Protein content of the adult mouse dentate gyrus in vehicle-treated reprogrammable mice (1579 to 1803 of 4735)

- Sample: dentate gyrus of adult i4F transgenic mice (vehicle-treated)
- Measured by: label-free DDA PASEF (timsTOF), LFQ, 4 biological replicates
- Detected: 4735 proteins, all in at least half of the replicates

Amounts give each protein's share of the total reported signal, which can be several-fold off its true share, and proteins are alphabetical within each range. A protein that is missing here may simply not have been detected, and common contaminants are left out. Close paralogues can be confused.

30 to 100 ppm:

| symbol | description |
| --- | --- |
| Ablim1 | Actin-binding LIM protein 1 |
| Ablim2 | Actin-binding LIM protein 2 |
| Acads | Short-chain specific acyl-CoA dehydrogenase, mitochondrial |
| Aco1 | Cytoplasmic aconitate hydratase |
| Acot11 | Acyl-coenzyme A thioesterase 11 |
| Acp1 | Low molecular weight phosphotyrosine protein phosphatase |
| Acsf3 | Malonate--CoA ligase ACSF3, mitochondrial |
| Adcy9 | Adenylate cyclase type 9 |
| Agap3 | Arf-GAP with GTPase, ANK repeat and PH domain-containing protein 3 |
| Ak2 | Adenylate kinase 2, mitochondrial |
| Aldh7a1 | Alpha-aminoadipic semialdehyde dehydrogenase |
| Ank1 | Ankyrin-1 |
| Arf1/Arf3 | ADP-ribosylation factor 1 |
| Arfip1 | Arfaptin-1 |
| Arhgap44 | Rho GTPase-activating protein 44 |
| Arhgef4 | Rho guanine nucleotide exchange factor 4 |
| Arl3 | ADP-ribosylation factor-like protein 3 |
| Arl8a | ADP-ribosylation factor-like protein 8A |
| Armc6 | Armadillo repeat-containing protein 6 |
| Arrb1 | Beta-arrestin-1 |
| As3mt | Arsenite methyltransferase |
| Atl1 | Atlastin-1 |
| Atl2 | Atlastin-2 |
| Atp5pf | ATP synthase peripheral stalk subunit F6, mitochondrial |
| Atxn2 | Ataxin-2 |
| Atxn2l | Ataxin-2-like protein |
| Bcr | Breakpoint cluster region protein |
| Begain | Brain-enriched guanylate kinase-associated protein |
| Bltp3b | Bridge-like lipid transfer protein family member 3B |
| Blvrb | Flavin reductase (NADPH) |
| Brsk2 | Serine/threonine-protein kinase BRSK2 |
| Camk1d | Calcium/calmodulin-dependent protein kinase type 1D |
| Capn5 | Calpain-5 |
| Caprin1 | Caprin-1 |
| Carmil2 | Capping protein, Arp2/3 and myosin-I linker protein 2 |
| Cbr3 | Carbonyl reductase [NADPH] 3 |
| Ccdc177 | Coiled-coil domain-containing protein 177 |
| Celf2 | CUGBP Elav-like family member 2 |
| Cfap36 | Cilia- and flagella-associated protein 36 |
| Chchd6 | MICOS complex subunit Mic25 |
| Cisd2 | CDGSH iron-sulfur domain-containing protein 2 |
| Clasp1 | CLIP-associating protein 1 |
| Cmas | N-acylneuraminate cytidylyltransferase |
| Cnbp | CCHC-type zinc finger nucleic acid binding protein |
| Cnnm1 | Metal transporter |
| Cnot2 | CCR4-NOT transcription complex subunit 2 |
| Coasy | Bifunctional coenzyme A synthase |
| Copb2 | Coatomer subunit beta' |
| Coro7 | Coronin-7 |
| Cox20 | Cytochrome c oxidase assembly protein COX20, mitochondrial |
| Cpne5 | Copine-5 |
| Crat | Carnitine O-acetyltransferase |
| Crkl | Crk-like protein |
| Cryzl2 | Quinone oxidoreductase-like protein 2 |
| Cys1 | Cystin-1 |
| Cyth2 | Cytohesin-2 |
| Ddi2 | Protein DDI1 homolog 2 |
| Ddx42 | ATP-dependent RNA helicase DDX42 |
| Degs1 | Sphingolipid delta(4)-desaturase DES1 |
| Dgkg | Diacylglycerol kinase gamma |
| Dmwd | Dystrophia myotonica WD repeat-containing protein |
| Dnpep | Aspartyl aminopeptidase |
| Dock10 | Dedicator of cytokinesis protein 10 |
| Drg1 | Developmentally-regulated GTP-binding protein 1 |
| Dtna | Dystrobrevin alpha |
| Dync1i2 | Cytoplasmic dynein 1 intermediate chain 2 |
| Eif3b | Eukaryotic translation initiation factor 3 subunit B |
| Eif4a2 | Eukaryotic initiation factor 4A-II |
| Epn2 | Epsin-2 |
| Eps15 | Epidermal growth factor receptor substrate 15 |
| Ermn | Ermin |
| Evi5l | Ecotropic viral integration site 5 like |
| Exoc8 | Exocyst complex component 8 |
| Fabp5 | Fatty acid-binding protein 5 |
| Fkbp3 | Peptidyl-prolyl cis-trans isomerase FKBP3 |
| Frrs1l | DOMON domain-containing protein FRRS1L |
| Fus | RNA-binding protein FUS |
| G6pdx | Glucose-6-phosphate 1-dehydrogenase X |
| Gas2 | Growth arrest-specific protein 2 |
| Gas7 | Growth arrest-specific protein 7 |
| Gbe1 | 1,4-alpha-glucan-branching enzyme |
| Gclc | Glutamate--cysteine ligase catalytic subunit |
| Gfm1 | Elongation factor G, mitochondrial |
| Gk | Glycerol kinase |
| Glo1 | Lactoylglutathione lyase |
| Glrx3 | Glutaredoxin-3 |
| Gnas | Guanine nucleotide-binding protein G(s) subunit alpha isoforms short |
| Gnl1 | Guanine nucleotide-binding protein-like 1 |
| Golt1b | Vesicle transport protein GOT1B |
| Gpx1 | Glutathione peroxidase 1 |
| Gramd1b | Protein Aster-B |
| Grin2b | Glutamate receptor ionotropic, NMDA 2B |
| Grm7 | Metabotropic glutamate receptor 7 |
| Gspt1/Gspt2 | Eukaryotic peptide chain release factor GTP-binding subunit ERF3A |
| H1-5 | Histone H1.5 |
| Hcfc1 | Host cell factor 1 |
| Hip1 | Huntingtin-interacting protein 1 |
| Hsd17b12 | Very-long-chain 3-oxoacyl-CoA reductase |
| Hsd17b4 | Peroxisomal multifunctional enzyme type 2 |
| Ift22 | Intraflagellar transport protein 22 homolog |
| Il1rapl1 | Interleukin-1 receptor accessory protein-like 1 |
| Ist1 | IST1 homolog |
| Itpa | Inosine triphosphate pyrophosphatase |
| Jpt1 | Jupiter microtubule associated homolog 1 |
| Kcna2 | Potassium voltage-gated channel subfamily A member 2 |
| Kif5b | Kinesin-1 heavy chain |
| Klc1 | Kinesin light chain 1 |
| Ktn1 | Kinectin |
| Larp1 | La-related protein 1 |
| Letmd1 | LETM1 domain-containing protein 1 |
| Lmtk3 | Serine/threonine-protein kinase LMTK3 |
| Lrrc4b | Leucine-rich repeat-containing protein 4B |
| Mcee | Methylmalonyl-CoA epimerase, mitochondrial |
| Mdp1 | Magnesium-dependent phosphatase 1 |
| Me3 | NADP-dependent malic enzyme, mitochondrial |
| Metap1 | Methionine aminopeptidase 1 |
| Mink1 | Misshapen-like kinase 1 |
| Mlycd | Malonyl-CoA decarboxylase, mitochondrial |
| Mmut | Methylmalonyl-CoA mutase, mitochondrial |
| Mrpl23 | Large ribosomal subunit protein uL23m |
| Mrpl40 | Large ribosomal subunit protein mL40 |
| Mrps26 | Small ribosomal subunit protein mS26 |
| Mrps5 | Small ribosomal subunit protein uS5m |
| Myg1 | MYG1 exonuclease |
| Nagk | N-acetyl-D-glucosamine kinase |
| Ndrg4 | Protein NDRG4 |
| Ndufa3 | NADH dehydrogenase [ubiquinone] 1 alpha subcomplex subunit 3 |
| Nedd4 | E3 ubiquitin-protein ligase NEDD4 |
| Nmt2 | Glycylpeptide N-tetradecanoyltransferase 2 |
| Nomo1 | BOS complex subunit NOMO1 |
| Nrip2 | Nuclear receptor-interacting protein 2 |
| Nrp1 | Neuropilin-1 |
| Nsmf | NMDA receptor synaptonuclear signaling and neuronal migration factor |
| Ociad2 | OCIA domain-containing protein 2 |
| P4hb | Protein disulfide-isomerase |
| Park7 | Parkinson disease protein 7 homolog |
| Pcdhga2 | Protocadherin gamma A2 |
| Pde10a | cAMP and cAMP-inhibited cGMP 3',5'-cyclic phosphodiesterase 10A |
| Pde1b | Dual specificity calcium/calmodulin-dependent 3',5'-cyclic nucleotide phosphodiesterase 1B |
| Pdk2 | [Pyruvate dehydrogenase (acetyl-transferring)] kinase isozyme 2, mitochondrial |
| Pdp1 | [Pyruvate dehydrogenase [acetyl-transferring]]-phosphatase 1, mitochondrial |
| Pip4p1 | Type 1 phosphatidylinositol 4,5-bisphosphate 4-phosphatase |
| Pkp4 | Plakophilin-4 |
| Plcb3 | 1-phosphatidylinositol 4,5-bisphosphate phosphodiesterase beta-3 |
| Plcg1 | 1-phosphatidylinositol 4,5-bisphosphate phosphodiesterase gamma-1 |
| Plekha5 | Pleckstrin homology domain containing, family A member 5 |
| Plxnd1 | Plexin-D1 |
| Ppp1r21 | Protein phosphatase 1 regulatory subunit 21 |
| Ppt1 | Palmitoyl-protein thioesterase 1 |
| Pptc7 | Protein phosphatase PTC7 homolog |
| Prrc2a | Protein PRRC2A |
| Psmd13 | 26S proteasome non-ATPase regulatory subunit 13 |
| Ptk2 | Focal adhesion kinase 1 |
| Qars1 | Glutamine--tRNA ligase |
| Qki | KH domain-containing RNA-binding protein QKI |
| Rab15 | Ras-related protein Rab-15 |
| Rab22a | Ras-related protein Rab-22A |
| Rab8a | Ras-related protein Rab-8A |
| Rabgap1 | Rab GTPase-activating protein 1 |
| Rabggta | Geranylgeranyl transferase type-2 subunit alpha |
| Ranbp1 | Ran-specific GTPase-activating protein |
| Ranbp9 | Ran-binding protein 9 |
| Rbfox1 | RNA binding protein fox-1 homolog 1 |
| Rexo2 | Oligoribonuclease, mitochondrial |
| Rock2 | Rho-associated protein kinase 2 |
| Rpl8 | Large ribosomal subunit protein uL2 |
| Rps11 | Small ribosomal subunit protein uS17 |
| Rptor | Regulatory-associated protein of mTOR |
| Rusf1 | RUS family member 1 |
| Sacm1l | Phosphatidylinositol-3-phosphatase SAC1 |
| Samm50 | Sorting and assembly machinery component 50 homolog |
| Sars1 | Serine--tRNA ligase, cytoplasmic |
| Scarb2 | Lysosome membrane protein 2 |
| Scfd1 | Sec1 family domain-containing protein 1 |
| Sec14l2 | SEC14-like protein 2 |
| Selenom | Selenoprotein M |
| Septin4 | Septin-4 |
| Serpina1c | Serine (or cysteine) peptidase inhibitor, clade A, member 1C |
| Serpina1e | Alpha-1-antitrypsin 1-5 |
| Serpinb6 | Serpin B6 |
| Sf3a3 | Splicing factor 3A subunit 3 |
| Sh3gl1 | Endophilin-A2 |
| Shisa9 | Protein shisa-9 |
| Skt | Sickle tail protein |
| Slc12a2 | Solute carrier family 12 member 2 |
| Slc25a10 | Mitochondrial dicarboxylate carrier |
| Slc25a25 | Mitochondrial adenyl nucleotide antiporter SLC25A25 |
| Slc25a27 | Mitochondrial uncoupling protein 4 |
| Slc30a1 | Proton-coupled zinc antiporter SLC30A1 |
| Slc9a7 | Sodium/hydrogen exchanger 7 |
| Sorbs2 | Sorbin and SH3 domain-containing protein 2 |
| Srm | Spermidine synthase |
| Srsf10 | Serine/arginine-rich splicing factor 10 |
| Syap1 | Synapse-associated protein 1 |
| Syne1 | Nesprin-1 |
| Syt3 | Synaptotagmin-3 |
| Taco1 | Translational activator of cytochrome c oxidase 1 |
| Tdrkh | Tudor and KH domain-containing protein |
| Tenm3 | Teneurin-3 |
| Tgm2 | Protein-glutamine gamma-glutamyltransferase 2 |
| Thbs4 | Thrombospondin-4 |
| Thumpd1 | THUMP domain-containing protein 1 |
| Tiam1 | Rho guanine nucleotide exchange factor TIAM1 |
| Tiprl | TIP41-like protein |
| Tmed9 | Transmembrane emp24 domain-containing protein 9 |
| Tmx2 | Thioredoxin-related transmembrane protein 2 |
| Tmx3 | Protein disulfide-isomerase TMX3 |
| Tpr | Nucleoprotein TPR |
| Trappc9 | Trafficking protein particle complex subunit 9 |
| Ube2v2 | Ubiquitin-conjugating enzyme E2 variant 2 |
| Ubp1 | Upstream-binding protein 1 |
| Ubtd2/Ubtd1 | Ubiquitin domain-containing protein 2 |
| Ubxn1 | UBX domain-containing protein 1 |
| Usp14 | Ubiquitin carboxyl-terminal hydrolase 14 |
| Vcpip1 | Deubiquitinating protein VCPIP1 |
| Vgf | Neurosecretory protein VGF |
| Vps13a | Intermembrane lipid transfer protein VPS13A |
| Vps26b | Vacuolar protein sorting-associated protein 26B |
| Vps37c | Vacuolar protein sorting-associated protein 37C |
| Vti1a | Vesicle transport through interaction with t-SNAREs homolog 1A |
| Vwa5a | von Willebrand factor A domain-containing protein 5A |
| Wdr37 | WD repeat-containing protein 37 |
| Wdr54 | WD repeat-containing protein 54 |
| Wdr59 | GATOR2 complex protein WDR59 |
| Wipi2 | WD repeat domain phosphoinositide-interacting protein 2 |